Mus musculus Transmembrane protein 247 (Tmem247) [Q497K7]

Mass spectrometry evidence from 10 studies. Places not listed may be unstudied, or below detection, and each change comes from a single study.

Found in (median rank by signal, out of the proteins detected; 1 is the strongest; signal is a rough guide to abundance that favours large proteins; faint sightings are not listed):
- testis [#1700 of 4700 (4 studies, 1200 to 2700)]
- round spermatids [#2500 of 6100 (2 studies, 1000 to 4000)]
- spleen [#4200 of 7800 (2 studies, 4000 to 4500)]

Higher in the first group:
- kidney of C57BL/6J mice; 4 weeks vs 1 week of age: 1.6× (n=10)
- sorted male germ cells from mouse testis; early pachytene vs zygotene spermatocytes: 2.6× (n=3)

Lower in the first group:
- spleen of C57BL/6J mice; 4 weeks vs 1 week of age: 1.6× (n=10)
- testes of adult mice; Mov10l1 conditional knockout vs littermate control: quantified only in Control (n=5)
- testis of six-week-old male C57 mice; NHWD870 (4 mg/kg, 3 weeks) vs untreated: 1.5× (n=3)